Title: Grk6, G protein-coupled receptor kinase 6 in Rattus norvegicus

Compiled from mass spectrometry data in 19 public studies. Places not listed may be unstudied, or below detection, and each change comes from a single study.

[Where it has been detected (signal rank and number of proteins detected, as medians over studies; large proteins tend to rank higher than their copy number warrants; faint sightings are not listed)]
  INS-1 cells [#1300 of 5000 (1 study)]
  frontal cortex [#2200 of 5800 (2 studies, 1600 to 2700)]
  lateral septum [#1800 of 3800 (1 study)]
  nucleus accumbens [#2400 of 5900 (2 studies, 2100 to 2700)]
  spinal cord [#3100 of 6600 (3 studies, 1900 to 3400)]
  hippocampus [#3600 of 8000 (3 studies, 3300 to 4300)]
  cortical neurons [#2900 of 4700 (1 study)]
  glomerulus [#3400 of 6200 (1 study)]
  neurointermediate lobe of pituitary [#3700 of 7400 (2 studies, 3100 to 4400)]
  medial amygdala [#3000 of 4500 (1 study)]
  medial prefrontal cortex [#3100 of 4500 (1 study)]
  INS-1E cells [#4800 of 10000 (1 study)]

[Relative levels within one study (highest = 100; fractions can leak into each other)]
  fractions of INS-1E cells: membranes 100, whole 51, nucleus 34, cytoplasm 28

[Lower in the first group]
  3 days of differentiation vs undifferentiated myoblasts [membrane-enriched fraction of rat L6 myoblast cell line differentiated into myotubes]: 1.4-fold (n=3)
  7-day myotubes vs undifferentiated myoblasts [membrane-enriched fraction of rat L6 myoblast cell line differentiated into myotubes]: 1.6-fold (n=3)

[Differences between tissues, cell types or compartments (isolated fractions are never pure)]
  cytoplasm vs total lysate [Rattus norvegicus INS-1E cells]: 2.3-fold lower (n=3)
  membrane fraction vs total lysate [Rattus norvegicus INS-1E cells]: 1.6-fold higher (n=3)
  nucleus vs total lysate [Rattus norvegicus INS-1E cells]: 1.6-fold lower (n=3)